Mus musculus Centrosomal protein of 70 kDa (Cep70)

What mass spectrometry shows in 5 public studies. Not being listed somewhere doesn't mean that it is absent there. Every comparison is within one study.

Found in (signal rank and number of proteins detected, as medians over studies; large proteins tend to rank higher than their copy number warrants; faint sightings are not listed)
- fetal liver HSPCs — rank 1500 of 3800 (1 study)
- tendon — rank 1400 of 2300 (1 study)
- soleus muscle — rank 3000 of 4800 (1 study)

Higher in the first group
- sorted male germ cells from mouse testis | zygotene vs leptotene spermatocytes | 2.1-fold (n=3)

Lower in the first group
- sorted male germ cells from mouse testis | round spermatids vs late diplotene spermatocytes | 2.3-fold (n=3)
- sorted male germ cells from mouse testis | early diplotene vs late pachytene spermatocytes | 1.7-fold (n=3)

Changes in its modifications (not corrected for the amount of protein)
- S23 phosphorylation (Q6IQY5): Erk1-knockout, Erk2-null mouse embryonic stem cells expressing analogue-sensitive Erk2 Q103A and inducible cRAF-ErT2 | 4OHT induction of cRAF-ErT2 (2 h) vs non-induced, both with DMSO | 1.7-fold higher (n=3)